== Cavia porcellus RPS13 Ribosomal_S13_N domain-containing protein ==

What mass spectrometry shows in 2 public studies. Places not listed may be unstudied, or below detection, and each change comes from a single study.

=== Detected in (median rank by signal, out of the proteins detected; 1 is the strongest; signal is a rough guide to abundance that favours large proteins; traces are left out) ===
  sclera [no. 1200 of 6100 (1 study)]
  choroid [no. 1300 of 6700 (1 study)]
  retina [no. 1900 of 6600 (1 study)]
  cochlea [no. 880 of 1300 (1 study)]